Title: IDH3B Isocitrate dehydrogenase, Chlorocebus sabaeus

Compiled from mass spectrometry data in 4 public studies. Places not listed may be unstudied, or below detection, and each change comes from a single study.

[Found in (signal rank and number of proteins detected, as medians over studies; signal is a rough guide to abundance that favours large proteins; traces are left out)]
  Vero E6 cells (Chlorocebus sabaeus with Severe acute respiratory syndrome coronavirus 2): #1100 of 4400 (3 studies, 1000 to 2000)
  COS-7 cells: #1800 of 7900 (1 study)
  Vero E6 cells: #2100 of 6100 (1 study)